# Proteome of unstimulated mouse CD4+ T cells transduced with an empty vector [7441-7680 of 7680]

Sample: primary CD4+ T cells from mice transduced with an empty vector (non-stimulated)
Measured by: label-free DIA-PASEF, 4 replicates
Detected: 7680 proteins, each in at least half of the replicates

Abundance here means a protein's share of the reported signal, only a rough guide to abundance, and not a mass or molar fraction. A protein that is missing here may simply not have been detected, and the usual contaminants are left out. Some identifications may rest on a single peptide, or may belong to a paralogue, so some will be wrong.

Cbx7 Chromobox protein homolog 7 [2.2 ppm]
Fahd1 Oxaloacetate tautomerase FAHD1, mitochondrial [2.2 ppm]
Gm11596 Keratin associated protein 4-8 [2.1 ppm]
Mapk11 Mitogen-activated protein kinase 11 [2.1 ppm]
D2hgdh D-2-hydroxyglutarate dehydrogenase, mitochondrial [2.1 ppm]
Stard10 START domain-containing protein 10 [2.1 ppm]
Uhrf1bp1 UHRF1 (ICBP90) binding protein 1 [2.1 ppm]
Ube3b Ubiquitin-protein ligase E3B [2.1 ppm]
Pakap Paralemmin A kinase anchor protein [2.1 ppm]
Lrsam1 E3 ubiquitin-protein ligase LRSAM1 [2.1 ppm]
Aifm2 Ferroptosis suppressor protein 1 [2.1 ppm]
Lamtor5 Ragulator complex protein LAMTOR5 [2.1 ppm]
Snrnp35 U11/U12 small nuclear ribonucleoprotein 35 kDa protein [2 ppm]
Crybg3 Beta-gamma crystallin domain containing 3 [2 ppm]
Skil SKI-like [2 ppm]
Depdc5 GATOR1 complex protein DEPDC5 [2 ppm]
Tnk2 Activated CDC42 kinase 1 [2 ppm]
Prkar2b cAMP-dependent protein kinase type II-beta regulatory subunit [2 ppm]
Aplp2 Amyloid beta (A4) precursor-like protein 2 [2 ppm]
Prr14l Proline rich 14-like [2 ppm]
2310050C09Rik RIKEN cDNA 2310050C09 gene [2 ppm]
Rbm43 RNA-binding protein 43 [2 ppm]
Tmem143 Transmembrane protein 143 [2 ppm]
Rnf216 E3 ubiquitin-protein ligase RNF216 [2 ppm]
Atf6b Cyclic AMP-dependent transcription factor ATF-6 beta [2 ppm]
Gatm Glycine amidinotransferase, mitochondrial [2 ppm]
Rfwd3 E3 ubiquitin-protein ligase RFWD3 [2 ppm]
Ddhd1 DDHD domain containing 1 [2 ppm]
Ltf Lactotransferrin [2 ppm]
Abtb1 Ankyrin repeat and BTB/POZ domain-containing protein 1 [2 ppm]
Gpatch2l G patch domain-containing protein 2-like [2 ppm]
Slc4a10 Sodium-driven chloride bicarbonate exchanger [1.9 ppm]
Skp2 S-phase kinase-associated protein 2 [1.9 ppm]
Ccser2 Serine-rich coiled-coil domain-containing protein 2 [1.9 ppm]
Plekha3 Pleckstrin homology domain-containing family A member 3 [1.9 ppm]
Snx33 Sorting nexin-33 [1.9 ppm]
Foxm1 Forkhead box protein M1 [1.9 ppm]
Tmem68 DGAT1/2-independent enzyme synthesizing storage lipids [1.9 ppm]
St7 Suppressor of tumorigenicity 7 protein [1.9 ppm]
Ikbip Inhibitor of nuclear factor kappa-B kinase-interacting protein [1.9 ppm]
Platr25 Pluripotency associated transcript 25 [1.9 ppm]
Pex11g Peroxisomal membrane protein 11C [1.9 ppm]
Col2a1 Collagen alpha-1(II) chain [1.8 ppm]
Dync2i2 Cytoplasmic dynein 2 intermediate chain 2 [1.8 ppm]
Znf410 Zinc finger protein 410 [1.8 ppm]
Slc10a7 Sodium/bile acid cotransporter 7 [1.8 ppm]
Klhl20 Kelch-like protein 20 [1.8 ppm]
Palm Paralemmin-1 [1.8 ppm]
Miga1 Mitoguardin 1 [1.8 ppm]
Zfp874b Regulator of sex-limitation candidate 16 [1.8 ppm]
Slc9a9 Sodium/hydrogen exchanger 9 [1.8 ppm]
Pde4dip Myomegalin [1.8 ppm]
Kcna3 Potassium voltage-gated channel subfamily A member 3 [1.8 ppm]
Mef2c Myocyte enhancer factor 2C [1.8 ppm]
Zfp397 Zinc finger protein 397 [1.8 ppm]
Cspp1 Centrosome and spindle pole associated protein 1 [1.8 ppm]
Inip SOSS complex subunit C [1.8 ppm]
Lax1 Lymphocyte transmembrane adapter 1 [1.8 ppm]
Cox18 Cytochrome c oxidase assembly protein COX18, mitochondrial [1.8 ppm]
Cox6a1 Cytochrome c oxidase subunit 6A1, mitochondrial [1.7 ppm]
Gpr183 G-protein coupled receptor 183 [1.7 ppm]
Atxn7 Ataxin-7 [1.7 ppm]
Mxd4 Max dimerization protein 4 [1.7 ppm]
Galc Galactocerebrosidase [1.7 ppm]
Cd93 Complement component C1q receptor [1.7 ppm]
Znf414 Zinc finger protein 414 [1.7 ppm]
Lsm10 U7 snRNA-associated Sm-like protein LSm10 [1.7 ppm]
Tmem131l Transmembrane protein 131-like [1.7 ppm]
Msantd4 Myb/SANT-like DNA-binding domain-containing protein 4 [1.7 ppm]
Znf260 Zinc finger protein 260 [1.7 ppm]
Abca7 ATP-binding cassette sub-family A member 7 [1.7 ppm]
Slc44a1 Choline transporter-like protein 1 [1.7 ppm]
Plxnd1 Plexin-D1 [1.7 ppm]
Pnpla2 Patatin-like phospholipase domain-containing protein 2 [1.6 ppm]
Gin1 Gypsy retrotransposon integrase-like protein 1 [1.6 ppm]
Grpel2 GrpE protein homolog 2, mitochondrial [1.6 ppm]
Mcrip2 MAPK regulated corepressor interacting protein 2 [1.6 ppm]
Zfp930 Zinc finger protein 930 [1.6 ppm]
1500009L16Rik RIKEN cDNA 1500009L16 gene [1.6 ppm]
Ebi3 Interleukin-27 subunit beta [1.6 ppm]
Evi5l Ecotropic viral integration site 5 like [1.6 ppm]
Creld1 Protein disulfide isomerase Creld1 [1.6 ppm]
Wdr54 WD repeat-containing protein 54 [1.6 ppm]
Cop1 E3 ubiquitin-protein ligase COP1 [1.6 ppm]
Chd6 Chromodomain-helicase-DNA-binding protein 6 [1.6 ppm]
Pear1 Platelet endothelial aggregation receptor 1 [1.6 ppm]
Tmem219 Insulin-like growth factor-binding protein 3 receptor [1.6 ppm]
Pacs2 Phosphofurin acidic cluster sorting protein 2 [1.6 ppm]
Plxnc1 Plexin-C1 [1.5 ppm]
Snapc2 snRNA-activating protein complex subunit 2 [1.5 ppm]
Spred1 Sprouty-related, EVH1 domain-containing protein 1 [1.5 ppm]
Tmem147 BOS complex subunit TMEM147 [1.5 ppm]
Alg14 UDP-N-acetylglucosamine transferase subunit ALG14 [1.5 ppm]
Dnase1l1 Deoxyribonuclease-1-like 1 [1.5 ppm]
Sparc SPARC [1.5 ppm]
Sh3rf1 E3 ubiquitin-protein ligase SH3RF1 [1.5 ppm]
Snx19 Sorting nexin-19 [1.5 ppm]
Cenpm Centromere protein M [1.5 ppm]
Trav9-1 T cell receptor alpha variable 9-1 [1.5 ppm]
Lpin2 phosphatidate phosphatase [1.5 ppm]
Smurf2 E3 ubiquitin-protein ligase SMURF2 [1.5 ppm]
Col6a2 Collagen alpha-2(VI) chain [1.5 ppm]
Pradc1 Protease-associated domain-containing protein 1 [1.5 ppm]
Arid3b AT-rich interactive domain-containing protein 3B [1.5 ppm]
Ccne2 G1/S-specific cyclin-E2 [1.5 ppm]
Glcci1 Glucocorticoid-induced transcript 1 protein [1.4 ppm]
Zfp1 Zinc finger protein 1 [1.4 ppm]
Pigq Phosphatidylinositol N-acetylglucosaminyltransferase subunit Q [1.4 ppm]
Pik3ca Phosphatidylinositol 4,5-bisphosphate 3-kinase catalytic subunit alpha isoform [1.4 ppm]
Pja2 E3 ubiquitin-protein ligase Praja-2 [1.4 ppm]
Cdh24 Cadherin-24 [1.4 ppm]
4833439L19Rik Putative monooxygenase p33MONOX [1.4 ppm]
Uhmk1 Serine/threonine-protein kinase Kist [1.4 ppm]
Btg2 Protein BTG2 [1.4 ppm]
Dcaf17 DDB1- and CUL4-associated factor 17 [1.4 ppm]
Znf467 Zinc finger protein 467 [1.4 ppm]
Slc25a36 Solute carrier family 25 member 36 [1.4 ppm]
Syngr3 Synaptogyrin-3 [1.4 ppm]
Chst2 Carbohydrate sulfotransferase 2 [1.4 ppm]
Fcho2 F-BAR domain only protein 2 [1.4 ppm]
Lcmt2 tRNA wybutosine-synthesizing protein 4 [1.4 ppm]
Fbxo46 F-box only protein 46 [1.4 ppm]
Klk8 Kallikrein-8 [1.3 ppm]
Slc25a30 Kidney mitochondrial carrier protein 1 [1.3 ppm]
Dnajb5 DnaJ homolog subfamily B member 5 [1.3 ppm]
Rab40c Ras-related protein Rab-40C [1.3 ppm]
Nmrk1 Nicotinamide riboside kinase 1 [1.3 ppm]
Fancl E3 ubiquitin-protein ligase FANCL [1.3 ppm]
Spg11 Spatacsin [1.3 ppm]
Senp8 Sentrin-specific protease 8 [1.3 ppm]
Q9D2X8 Uncharacterized protein C8orf76 homolog [1.3 ppm]
Mmaa Methylmalonic aciduria type A homolog, mitochondrial [1.3 ppm]
Mthfs 5-formyltetrahydrofolate cyclo-ligase [1.3 ppm]
D030056L22Rik RIKEN cDNA D030056L22 gene [1.3 ppm]
Rmnd1 Required for meiotic nuclear division protein 1 homolog [1.2 ppm]
Zfp81 Zinc finger protein 81 [1.2 ppm]
Rnf19a E3 ubiquitin-protein ligase RNF19A [1.2 ppm]
Ginm1 Glycoprotein integral membrane protein 1 [1.2 ppm]
Cish Cytokine-inducible SH2-containing protein [1.2 ppm]
Lrrk1 Leucine-rich repeat serine/threonine-protein kinase 1 [1.2 ppm]
Dusp19 Dual specificity phosphatase 19 [1.2 ppm]
Crem cAMP responsive element modulator [1.2 ppm]
Cnmd Leukocyte cell-derived chemotaxin 1 [1.2 ppm]
Zfp597 Zinc finger protein 597 [1.2 ppm]
Esrra Estrogen related receptor, alpha [1.2 ppm]
Sncb Beta-synuclein [1.2 ppm]
Rab11fip4 Rab11 family-interacting protein 4 [1.1 ppm]
Ca13 Carbonic anhydrase 13 [1.1 ppm]
Sac3d1 SAC3 domain-containing protein 1 [1.1 ppm]
Snapc3 snRNA-activating protein complex subunit 3 [1.1 ppm]
Samtor S-adenosylmethionine sensor upstream of mTORC1 [1.1 ppm]
Zfp715 Zinc finger protein 715 [1.1 ppm]
Zup1 Zinc finger-containing ubiquitin peptidase 1 [1.1 ppm]
Cdc42bpg Serine/threonine-protein kinase MRCK gamma [1.1 ppm]
Sdhaf2 Succinate dehydrogenase assembly factor 2, mitochondrial [1.1 ppm]
Usp11 Ubiquitin carboxyl-terminal hydrolase 11 [1.1 ppm]
Def8 Differentially expressed in FDCP 8 [1.1 ppm]
Baz2b Bromodomain adjacent to zinc finger domain protein 2B [1.1 ppm]
Pdss1 All trans-polyprenyl-diphosphate synthase PDSS1 [1.1 ppm]
Fbrsl1 Fibrosin-like 1 [1 ppm]
Kdelr3 ER lumen protein-retaining receptor 3 [1 ppm]
Smim11 Small integral membrane protein 11 [1 ppm]
1810009J06Rik Predicted gene 2663 [1 ppm]
Notch3 Neurogenic locus notch homolog protein 3 [1 ppm]
Ucp2 Dicarboxylate carrier UCP2 [1 ppm]
Klhdc10 Kelch domain-containing protein 10 [1 ppm]
Blzf1 Golgin-45 [0.99 ppm]
Specc1 Cytospin-B [0.99 ppm]
Fam110a Protein FAM110A [0.98 ppm]
Sapcd2 Suppressor APC domain-containing protein 2 [0.98 ppm]
Atp8b4 Phospholipid-transporting ATPase [0.98 ppm]
Susd3 Sushi domain-containing protein 3 [0.97 ppm]
Q5EBG8 Uncharacterized protein C1orf50 homolog [0.97 ppm]
Deaf1 Deformed epidermal autoregulatory factor 1 homolog [0.97 ppm]
Midn Midnolin [0.96 ppm]
Ezh1 Histone-lysine N-methyltransferase EZH1 [0.96 ppm]
Q9D7E4 UPF0449 protein C19orf25 homolog [0.95 ppm]
Dgcr2 DiGeorge syndrome critical region gene 2 [0.95 ppm]
Klhl2 Kelch-like protein 2 [0.94 ppm]
Gm32687 Zinc finger protein 433 [0.92 ppm]
Ino80d INO80 complex subunit D [0.91 ppm]
Zfp110 Zinc finger protein 110 [0.91 ppm]
Atxn1l Ataxin-1-like [0.9 ppm]
Trgc4 T cell receptor gamma, constant 4 [0.9 ppm]
Mtf1 Metal regulatory transcription factor 1 [0.88 ppm]
Dhx32 Putative pre-mRNA-splicing factor ATP-dependent RNA helicase DHX32 [0.88 ppm]
Ski Ski oncogene [0.88 ppm]
Anapc15 Anaphase-promoting complex subunit 15 [0.87 ppm]
Hipk1 Homeodomain-interacting protein kinase 1 [0.87 ppm]
Spata2l Spermatogenesis-associated protein 2-like protein [0.86 ppm]
Etv2 ETS translocation variant 2 [0.84 ppm]
Ppm1m Protein phosphatase 1M [0.84 ppm]
Tpgs1 Tubulin polyglutamylase complex subunit 1 [0.84 ppm]
Sppl3 Signal peptide peptidase-like 3 [0.82 ppm]
Crcp DNA-directed RNA polymerase III subunit RPC9 [0.81 ppm]
B3galnt2 UDP-GalNAc:beta-1,3-N-acetylgalactosaminyltransferase 2 [0.79 ppm]
Dnajb3 DnaJ homolog subfamily B member 3 [0.78 ppm]
Akr1c20 Aldo-keto reductase family 1, member C20 [0.76 ppm]
Agtpbp1 Cytosolic carboxypeptidase 1 [0.72 ppm]
Kdm8 Bifunctional peptidase and arginyl-hydroxylase JMJD5 [0.71 ppm]
Cmtr2 Cap-specific mRNA (nucleoside-2'-O-)-methyltransferase 2 [0.71 ppm]
Camsap2 Calmodulin-regulated spectrin-associated protein 2 [0.69 ppm]
Arid5b AT-rich interactive domain-containing protein 5B [0.68 ppm]
Trpm7 Transient receptor potential cation channel subfamily M member 7 [0.67 ppm]
Plbd1 Phospholipase B-like 1 [0.67 ppm]
Batf3 Basic leucine zipper transcriptional factor ATF-like 3 [0.66 ppm]
Poli DNA polymerase iota [0.65 ppm]
Ccdc126 Coiled-coil domain-containing protein 126 [0.64 ppm]
Mbtps1 Membrane-bound transcription factor site-1 protease [0.63 ppm]
Mvb12b Multivesicular body subunit 12B [0.62 ppm]
Bcorl1 BCL-6 corepressor-like protein 1 [0.61 ppm]
Palb2 Partner and localizer of BRCA2 [0.61 ppm]
Rundc1 RUN domain-containing protein 1 [0.61 ppm]
Q0VG49 Uncharacterized protein C15orf61 homolog [0.6 ppm]
Plpp1 Phospholipid phosphatase 1 [0.57 ppm]
Ahr Aryl hydrocarbon receptor [0.55 ppm]
Foxred2 FAD-dependent oxidoreductase domain-containing protein 2 [0.55 ppm]
Ptger4 Prostaglandin E2 receptor EP4 subtype [0.55 ppm]
Usp32 Ubiquitin carboxyl-terminal hydrolase 32 [0.55 ppm]
Abhd5 1-acylglycerol-3-phosphate O-acyltransferase ABHD5 [0.53 ppm]
Itpkc Inositol-trisphosphate 3-kinase C [0.53 ppm]
Cln3 Battenin [0.52 ppm]
Tmem242 Transmembrane protein 242 [0.5 ppm]
Gm28374 Predicted gene 28374 [0.5 ppm]
Itga2 Integrin alpha-2 [0.5 ppm]
Akr1c12 Aldo-keto reductase a [0.49 ppm]
Slc50a1 Sugar transporter SWEET1 [0.47 ppm]
Armc5 Armadillo repeat-containing protein 5 [0.45 ppm]
Rnf145 RING finger protein 145 [0.44 ppm]
Cdk8 Cyclin-dependent kinase 8 [0.43 ppm]
Col15a1 Collagen alpha-1(XV) chain [0.43 ppm]
Clk4 Dual specificity protein kinase CLK4 [0.4 ppm]
Mdm2 E3 ubiquitin-protein ligase Mdm2 [0.4 ppm]
Fam193b Protein FAM193B [0.38 ppm]
Alkbh2 DNA oxidative demethylase ALKBH2 [0.38 ppm]
Thnsl1 Threonine synthase-like 1 [0.36 ppm]
Rnf4 E3 ubiquitin-protein ligase RNF4 [0.33 ppm]
Slc27a1 Long-chain fatty acid transport protein 1 [0.31 ppm]
Slc36a1 Proton-coupled amino acid transporter 1 [0.23 ppm]
Fbxw4 F-box/WD repeat-containing protein 4 [0.23 ppm]